Mus musculus Cxcr5, C-X-C chemokine receptor type 5

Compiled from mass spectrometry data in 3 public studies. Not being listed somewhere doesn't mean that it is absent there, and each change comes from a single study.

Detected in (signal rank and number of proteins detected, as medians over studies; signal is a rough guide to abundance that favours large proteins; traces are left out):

• spleen | no. 4300 of 8300 (1 study)

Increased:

• splenic CD23+ B cells from mice, purified and stimulated in vitro | TLR9 ligand added vs none, in wild-type B cells stimulated with anti-IgM and anti-CD40 | 1.6x (n=4)
• splenic CD23+ B cells from mice, purified and stimulated in vitro | TLR9 ligand added vs none, in Rock1 knockout B cells stimulated with anti-IgM and anti-CD40 | 1.9x (n=4)

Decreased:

• primary B cells from mouse lymph nodes | activated vs naive | quantified only in Naive (n=3)
• B cells purified from lymph nodes of adult C57BL/6 mice | anti-CD40 + IL-4 (40 h) vs naive | 2x (n=3)
• B cells purified from lymph nodes of adult C57BL/6 mice | anti-IgM (40 h) vs naive | 4.4x (n=3)
• B cells purified from lymph nodes of adult C57BL/6 mice | anti-IgM + anti-CD40 (40 h) vs naive | 4.3x (n=3)
• B cells purified from lymph nodes of adult C57BL/6 mice | anti-IgM + anti-CD40 + IL-4 (40 h) vs naive | 8.1x (n=3)
• B cells purified from lymph nodes of adult C57BL/6 mice | anti-IgM + IL-4 (40 h) vs naive | 6.7x (n=3)